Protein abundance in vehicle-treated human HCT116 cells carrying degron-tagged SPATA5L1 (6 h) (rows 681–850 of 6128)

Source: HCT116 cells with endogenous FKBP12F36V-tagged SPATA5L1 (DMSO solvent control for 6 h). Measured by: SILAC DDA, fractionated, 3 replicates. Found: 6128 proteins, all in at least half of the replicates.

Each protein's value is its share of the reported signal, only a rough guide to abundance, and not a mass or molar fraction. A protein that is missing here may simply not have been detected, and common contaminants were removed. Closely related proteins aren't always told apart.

{"Gene name": "CCAR1", "Name": "Cell division cycle and apoptosis regulator protein 1", "Abundance (%)": 0.032}
{"Gene name": "DCTN2", "Name": "Dynactin subunit 2", "Abundance (%)": 0.032}
{"Gene name": "DUT", "Name": "Deoxyuridine 5'-triphosphate nucleotidohydrolase, mitochondrial", "Abundance (%)": 0.032}
{"Gene name": "PSMD5", "Name": "26S proteasome non-ATPase regulatory subunit 5", "Abundance (%)": 0.032}
{"Gene name": "CKAP5", "Name": "Cytoskeleton-associated protein 5", "Abundance (%)": 0.032}
{"Gene name": "PYGB", "Name": "Glycogen phosphorylase, brain form", "Abundance (%)": 0.032}
{"Gene name": "NPLOC4", "Name": "Nuclear protein localization protein 4 homolog", "Abundance (%)": 0.032}
{"Gene name": "PPID", "Name": "Peptidyl-prolyl cis-trans isomerase D", "Abundance (%)": 0.032}
{"Gene name": "ELOB", "Name": "Elongin-B", "Abundance (%)": 0.032}
{"Gene name": "RPL22L1", "Name": "Ribosomal protein eL22-like", "Abundance (%)": 0.031}
{"Gene name": "ALDH7A1", "Name": "Alpha-aminoadipic semialdehyde dehydrogenase", "Abundance (%)": 0.031}
{"Gene name": "PTCD3", "Name": "Small ribosomal subunit protein mS39", "Abundance (%)": 0.031}
{"Gene name": "PDP1", "Name": "[Pyruvate dehydrogenase [acetyl-transferring]]-phosphatase 1, mitochondrial", "Abundance (%)": 0.031}
{"Gene name": "SMC3", "Name": "Structural maintenance of chromosomes protein 3", "Abundance (%)": 0.031}
{"Gene name": "SLC16A3", "Name": "Monocarboxylate transporter 4", "Abundance (%)": 0.031}
{"Gene name": "ALDH2", "Name": "Aldehyde dehydrogenase, mitochondrial", "Abundance (%)": 0.031}
{"Gene name": "VAT1", "Name": "Synaptic vesicle membrane protein VAT-1 homolog", "Abundance (%)": 0.031}
{"Gene name": "PEDS1-UBE2V1", "Name": "HCG2044781", "Abundance (%)": 0.031}
{"Gene name": "PSMA4", "Name": "Proteasome subunit alpha type-4", "Abundance (%)": 0.031}
{"Gene name": "MAPK1", "Name": "Mitogen-activated protein kinase 1", "Abundance (%)": 0.031}
{"Gene name": "GET3", "Name": "ATPase GET3", "Abundance (%)": 0.031}
{"Gene name": "PSMB2", "Name": "Proteasome subunit beta type-2", "Abundance (%)": 0.031}
{"Gene name": "XRN2", "Name": "5'-3' exoribonuclease 2", "Abundance (%)": 0.031}
{"Gene name": "DDT/DDTL", "Name": "D-dopachrome decarboxylase", "Abundance (%)": 0.031}
{"Gene name": "CAPNS1", "Name": "Calpain small subunit 1", "Abundance (%)": 0.031}
{"Gene name": "FUBP1", "Name": "Far upstream element-binding protein 1", "Abundance (%)": 0.031}
{"Gene name": "METAP1", "Name": "Methionine aminopeptidase 1", "Abundance (%)": 0.031}
{"Gene name": "SEC31A", "Name": "Protein transport protein Sec31A", "Abundance (%)": 0.03}
{"Gene name": "NOMO2/NOMO3", "Name": "BOS complex subunit NOMO2", "Abundance (%)": 0.03}
{"Gene name": "TRMT10C", "Name": "tRNA methyltransferase 10 homolog C", "Abundance (%)": 0.03}
{"Gene name": "TXNDC5", "Name": "Thioredoxin domain-containing protein 5", "Abundance (%)": 0.03}
{"Gene name": "POLDIP3", "Name": "Polymerase delta-interacting protein 3", "Abundance (%)": 0.03}
{"Gene name": "ANXA4", "Name": "Annexin A4", "Abundance (%)": 0.03}
{"Gene name": "PTK7", "Name": "Inactive tyrosine-protein kinase 7", "Abundance (%)": 0.03}
{"Gene name": "IGF2BP2", "Name": "Insulin-like growth factor 2 mRNA-binding protein 2", "Abundance (%)": 0.03}
{"Gene name": "SMC1A", "Name": "Structural maintenance of chromosomes protein 1A", "Abundance (%)": 0.03}
{"Gene name": "EPCAM", "Name": "Epithelial cell adhesion molecule", "Abundance (%)": 0.03}
{"Gene name": "RBM25", "Name": "RNA-binding protein 25", "Abundance (%)": 0.03}
{"Gene name": "UBR4", "Name": "E3 ubiquitin-protein ligase UBR4", "Abundance (%)": 0.03}
{"Gene name": "MYL12A/MYL12B", "Name": "Myosin regulatory light chain 12A", "Abundance (%)": 0.03}
{"Gene name": "CLUH", "Name": "Clustered mitochondria protein homolog", "Abundance (%)": 0.03}
{"Gene name": "SERPINB5", "Name": "Serpin B5", "Abundance (%)": 0.03}
{"Gene name": "ACO1", "Name": "Cytoplasmic aconitate hydratase", "Abundance (%)": 0.03}
{"Gene name": "BTF3", "Name": "Transcription factor BTF3", "Abundance (%)": 0.03}
{"Gene name": "PSIP1", "Name": "PC4 and SFRS1-interacting protein", "Abundance (%)": 0.03}
{"Gene name": "NUP155", "Name": "Nuclear pore complex protein Nup155", "Abundance (%)": 0.03}
{"Gene name": "GATD3", "Name": "Glutamine amidotransferase-like class 1 domain-containing protein 3, mitochondrial", "Abundance (%)": 0.03}
{"Gene name": "PPL", "Name": "Periplakin", "Abundance (%)": 0.03}
{"Gene name": "METAP2", "Name": "Methionine aminopeptidase 2", "Abundance (%)": 0.03}
{"Gene name": "GLOD4", "Name": "", "Abundance (%)": 0.03}
{"Gene name": "UNC45A", "Name": "Protein unc-45 homolog A", "Abundance (%)": 0.03}
{"Gene name": "PSMD12", "Name": "26S proteasome non-ATPase regulatory subunit 12", "Abundance (%)": 0.03}
{"Gene name": "GSTO1", "Name": "Glutathione S-transferase omega-1", "Abundance (%)": 0.03}
{"Gene name": "GRHPR", "Name": "Glyoxylate reductase/hydroxypyruvate reductase", "Abundance (%)": 0.029}
{"Gene name": "ISG15", "Name": "Ubiquitin-like protein ISG15", "Abundance (%)": 0.029}
{"Gene name": "MARCKS", "Name": "Myristoylated alanine-rich C-kinase substrate", "Abundance (%)": 0.029}
{"Gene name": "ERP29", "Name": "Endoplasmic reticulum resident protein 29", "Abundance (%)": 0.029}
{"Gene name": "USP10", "Name": "Ubiquitin carboxyl-terminal hydrolase 10", "Abundance (%)": 0.029}
{"Gene name": "NAMPT", "Name": "Nicotinamide phosphoribosyltransferase", "Abundance (%)": 0.029}
{"Gene name": "AIMP1", "Name": "Aminoacyl tRNA synthase complex-interacting multifunctional protein 1", "Abundance (%)": 0.029}
{"Gene name": "PITRM1", "Name": "Presequence protease, mitochondrial", "Abundance (%)": 0.029}
{"Gene name": "ACOT9", "Name": "Acyl-coenzyme A thioesterase 9, mitochondrial", "Abundance (%)": 0.029}
{"Gene name": "DDX47", "Name": "Probable ATP-dependent RNA helicase DDX47", "Abundance (%)": 0.029}
{"Gene name": "TNPO1", "Name": "Transportin-1", "Abundance (%)": 0.029}
{"Gene name": "SCFD1", "Name": "Sec1 family domain-containing protein 1", "Abundance (%)": 0.029}
{"Gene name": "DPYSL2", "Name": "Dihydropyrimidinase-related protein 2", "Abundance (%)": 0.029}
{"Gene name": "RALY", "Name": "RNA-binding protein Raly", "Abundance (%)": 0.029}
{"Gene name": "VASP", "Name": "Vasodilator-stimulated phosphoprotein", "Abundance (%)": 0.029}
{"Gene name": "HINT1", "Name": "Adenosine 5'-monophosphoramidase HINT1", "Abundance (%)": 0.029}
{"Gene name": "ITPR3", "Name": "Inositol 1,4,5-trisphosphate-gated calcium channel ITPR3", "Abundance (%)": 0.029}
{"Gene name": "RANBP1", "Name": "Ran-specific GTPase-activating protein", "Abundance (%)": 0.029}
{"Gene name": "PDCD5", "Name": "Programmed cell death protein 5", "Abundance (%)": 0.029}
{"Gene name": "PFKL", "Name": "ATP-dependent 6-phosphofructokinase, liver type", "Abundance (%)": 0.029}
{"Gene name": "PDHA1", "Name": "Pyruvate dehydrogenase E1 component subunit alpha, somatic form, mitochondrial", "Abundance (%)": 0.029}
{"Gene name": "NUP93", "Name": "Nuclear pore complex protein Nup93", "Abundance (%)": 0.029}
{"Gene name": "HK1", "Name": "Hexokinase-1", "Abundance (%)": 0.029}
{"Gene name": "MTREX", "Name": "Exosome RNA helicase MTR4", "Abundance (%)": 0.029}
{"Gene name": "CLPX", "Name": "ATP-dependent clpX-like chaperone, mitochondrial", "Abundance (%)": 0.029}
{"Gene name": "TPM4", "Name": "Tropomyosin 4", "Abundance (%)": 0.029}
{"Gene name": "GFPT1", "Name": "Glutamine--fructose-6-phosphate aminotransferase [isomerizing] 1", "Abundance (%)": 0.029}
{"Gene name": "PFAS", "Name": "Phosphoribosylformylglycinamidine synthase", "Abundance (%)": 0.028}
{"Gene name": "AP2A1", "Name": "AP-2 complex subunit alpha-1", "Abundance (%)": 0.028}
{"Gene name": "DDOST", "Name": "Dolichyl-diphosphooligosaccharide--protein glycosyltransferase 48 kDa subunit", "Abundance (%)": 0.028}
{"Gene name": "EIF3E", "Name": "Eukaryotic translation initiation factor 3 subunit E", "Abundance (%)": 0.028}
{"Gene name": "AGPS", "Name": "Alkyldihydroxyacetonephosphate synthase, peroxisomal", "Abundance (%)": 0.028}
{"Gene name": "RBBP6", "Name": "E3 ubiquitin-protein ligase RBBP6", "Abundance (%)": 0.028}
{"Gene name": "EPS8L2", "Name": "Epidermal growth factor receptor kinase substrate 8-like protein 2", "Abundance (%)": 0.028}
{"Gene name": "KRR1", "Name": "KRR1 small subunit processome component homolog", "Abundance (%)": 0.028}
{"Gene name": "HUWE1", "Name": "E3 ubiquitin-protein ligase HUWE1", "Abundance (%)": 0.028}
{"Gene name": "EIF3H", "Name": "Eukaryotic translation initiation factor 3 subunit H", "Abundance (%)": 0.028}
{"Gene name": "PRMT5", "Name": "Protein arginine N-methyltransferase 5", "Abundance (%)": 0.028}
{"Gene name": "RO60", "Name": "RNA-binding protein RO60", "Abundance (%)": 0.028}
{"Gene name": "ELAC2", "Name": "Zinc phosphodiesterase ELAC protein 2", "Abundance (%)": 0.028}
{"Gene name": "LSM4", "Name": "U6 snRNA-associated Sm-like protein LSm4", "Abundance (%)": 0.028}
{"Gene name": "PCBP1", "Name": "Poly(rC)-binding protein 1", "Abundance (%)": 0.028}
{"Gene name": "EHD1", "Name": "EH domain-containing protein 1", "Abundance (%)": 0.028}
{"Gene name": "DNAJA1", "Name": "DnaJ homolog subfamily A member 1", "Abundance (%)": 0.028}
{"Gene name": "ESD", "Name": "S-formylglutathione hydrolase", "Abundance (%)": 0.028}
{"Gene name": "SF1", "Name": "Splicing factor 1", "Abundance (%)": 0.028}
{"Gene name": "EHD4", "Name": "EH domain-containing protein 4", "Abundance (%)": 0.028}
{"Gene name": "SRSF6", "Name": "Serine/arginine-rich splicing factor 6", "Abundance (%)": 0.027}
{"Gene name": "CYRIB", "Name": "CYFIP-related Rac1 interactor B", "Abundance (%)": 0.027}
{"Gene name": "IPO7", "Name": "Importin-7", "Abundance (%)": 0.027}
{"Gene name": "SRP68", "Name": "Signal recognition particle subunit SRP68", "Abundance (%)": 0.027}
{"Gene name": "TRA2B", "Name": "Transformer-2 protein homolog beta", "Abundance (%)": 0.027}
{"Gene name": "ITGB1", "Name": "Integrin beta-1", "Abundance (%)": 0.027}
{"Gene name": "ROCK2", "Name": "Rho-associated protein kinase 2", "Abundance (%)": 0.027}
{"Gene name": "SUCLG2", "Name": "Succinate--CoA ligase [GDP-forming] subunit beta, mitochondrial", "Abundance (%)": 0.027}
{"Gene name": "CDC5L", "Name": "Cell division cycle 5-like protein", "Abundance (%)": 0.027}
{"Gene name": "CA2", "Name": "Carbonic anhydrase 2", "Abundance (%)": 0.027}
{"Gene name": "SMARCC1", "Name": "SWI/SNF complex subunit SMARCC1", "Abundance (%)": 0.027}
{"Gene name": "SART1", "Name": "U4/U6.U5 tri-snRNP-associated protein 1", "Abundance (%)": 0.027}
{"Gene name": "UTP14A", "Name": "U3 small nucleolar RNA-associated protein 14 homolog A", "Abundance (%)": 0.027}
{"Gene name": "SEC23IP", "Name": "SEC23-interacting protein", "Abundance (%)": 0.027}
{"Gene name": "SLIRP", "Name": "SRA stem-loop-interacting RNA-binding protein, mitochondrial", "Abundance (%)": 0.027}
{"Gene name": "NDUFS2", "Name": "NADH dehydrogenase [ubiquinone] iron-sulfur protein 2, mitochondrial", "Abundance (%)": 0.027}
{"Gene name": "CRABP2", "Name": "Cellular retinoic acid-binding protein 2", "Abundance (%)": 0.027}
{"Gene name": "CHORDC1", "Name": "Cysteine and histidine-rich domain-containing protein 1", "Abundance (%)": 0.027}
{"Gene name": "STRAP", "Name": "Serine-threonine kinase receptor-associated protein", "Abundance (%)": 0.027}
{"Gene name": "IARS2", "Name": "Isoleucine--tRNA ligase, mitochondrial", "Abundance (%)": 0.027}
{"Gene name": "CAPRIN1", "Name": "Caprin-1", "Abundance (%)": 0.027}
{"Gene name": "PMPCB", "Name": "Mitochondrial-processing peptidase subunit beta", "Abundance (%)": 0.027}
{"Gene name": "OCIAD1", "Name": "OCIA domain-containing protein 1", "Abundance (%)": 0.027}
{"Gene name": "FAF2", "Name": "FAS-associated factor 2", "Abundance (%)": 0.027}
{"Gene name": "RFC4", "Name": "Replication factor C subunit 4", "Abundance (%)": 0.027}
{"Gene name": "SOD2", "Name": "Superoxide dismutase [Mn], mitochondrial", "Abundance (%)": 0.026}
{"Gene name": "TUBB8", "Name": "Tubulin beta-8 chain", "Abundance (%)": 0.026}
{"Gene name": "NQO1", "Name": "NAD(P)H dehydrogenase [quinone] 1", "Abundance (%)": 0.026}
{"Gene name": "PRRC2A", "Name": "Protein PRRC2A", "Abundance (%)": 0.026}
{"Gene name": "ESYT1", "Name": "Extended synaptotagmin-1", "Abundance (%)": 0.026}
{"Gene name": "UBAP2L", "Name": "Ubiquitin associated protein 2 like", "Abundance (%)": 0.026}
{"Gene name": "RDX", "Name": "Radixin", "Abundance (%)": 0.026}
{"Gene name": "FKBP5", "Name": "Peptidyl-prolyl cis-trans isomerase FKBP5", "Abundance (%)": 0.026}
{"Gene name": "TOMM40", "Name": "Mitochondrial import receptor subunit TOM40 homolog", "Abundance (%)": 0.026}
{"Gene name": "PPAT", "Name": "Amidophosphoribosyltransferase", "Abundance (%)": 0.026}
{"Gene name": "NUP98", "Name": "Nuclear pore complex protein Nup98-Nup96", "Abundance (%)": 0.026}
{"Gene name": "CLTA", "Name": "Clathrin light chain A", "Abundance (%)": 0.026}
{"Gene name": "UBE2K", "Name": "Ubiquitin-conjugating enzyme E2 K", "Abundance (%)": 0.026}
{"Gene name": "TAGLN2", "Name": "Transgelin-2", "Abundance (%)": 0.026}
{"Gene name": "HCFC1", "Name": "Host cell factor 1", "Abundance (%)": 0.026}
{"Gene name": "NAA50", "Name": "N-alpha-acetyltransferase 50", "Abundance (%)": 0.026}
{"Gene name": "HP1BP3", "Name": "Heterochromatin protein 1-binding protein 3", "Abundance (%)": 0.026}
{"Gene name": "ATP5F1C", "Name": "ATP synthase F(1) complex subunit gamma, mitochondrial", "Abundance (%)": 0.026}
{"Gene name": "ZYX", "Name": "Zyxin", "Abundance (%)": 0.026}
{"Gene name": "DNAJB11", "Name": "DnaJ homolog subfamily B member 11", "Abundance (%)": 0.026}
{"Gene name": "PLIN3", "Name": "Perilipin-3", "Abundance (%)": 0.026}
{"Gene name": "CORO1C", "Name": "Coronin-1C", "Abundance (%)": 0.026}
{"Gene name": "RAB10", "Name": "Ras-related protein Rab-10", "Abundance (%)": 0.026}
{"Gene name": "RPA1", "Name": "Replication protein A 70 kDa DNA-binding subunit", "Abundance (%)": 0.026}
{"Gene name": "COX5B", "Name": "Cytochrome c oxidase subunit 5B, mitochondrial", "Abundance (%)": 0.026}
{"Gene name": "IDH2", "Name": "Isocitrate dehydrogenase [NADP], mitochondrial", "Abundance (%)": 0.026}
{"Gene name": "XPO5", "Name": "Exportin-5", "Abundance (%)": 0.025}
{"Gene name": "HNRNPH3", "Name": "Heterogeneous nuclear ribonucleoprotein H3", "Abundance (%)": 0.025}
{"Gene name": "ALDH1B1", "Name": "Aldehyde dehydrogenase X, mitochondrial", "Abundance (%)": 0.025}
{"Gene name": "LRBA", "Name": "Lipopolysaccharide-responsive and beige-like anchor protein", "Abundance (%)": 0.025}
{"Gene name": "MAPRE1", "Name": "Microtubule-associated protein RP/EB family member 1", "Abundance (%)": 0.025}
{"Gene name": "PAK2", "Name": "Serine/threonine-protein kinase PAK 2", "Abundance (%)": 0.025}
{"Gene name": "MRPS22", "Name": "Small ribosomal subunit protein mS22", "Abundance (%)": 0.025}
{"Gene name": "UBA6", "Name": "Ubiquitin-like modifier-activating enzyme 6", "Abundance (%)": 0.025}
{"Gene name": "RACK1", "Name": "Small ribosomal subunit protein RACK1", "Abundance (%)": 0.025}
{"Gene name": "RBM8A", "Name": "RNA-binding protein 8A", "Abundance (%)": 0.025}
{"Gene name": "CTBP1", "Name": "C-terminal-binding protein 1", "Abundance (%)": 0.025}
{"Gene name": "BLMH", "Name": "Bleomycin hydrolase", "Abundance (%)": 0.025}
{"Gene name": "SUMO2", "Name": "Small ubiquitin-related modifier 2", "Abundance (%)": 0.025}
{"Gene name": "DNMT1", "Name": "DNA (cytosine-5)-methyltransferase 1", "Abundance (%)": 0.025}
{"Gene name": "RBM28", "Name": "RNA-binding protein 28", "Abundance (%)": 0.025}
{"Gene name": "CSNK2B", "Name": "Casein kinase II subunit beta", "Abundance (%)": 0.025}
{"Gene name": "ATP5ME", "Name": "ATP synthase F(0) complex subunit e, mitochondrial", "Abundance (%)": 0.025}
{"Gene name": "PCMT1", "Name": "Protein-L-isoaspartate(D-aspartate) O-methyltransferase", "Abundance (%)": 0.025}
{"Gene name": "COPE", "Name": "Coatomer subunit epsilon", "Abundance (%)": 0.025}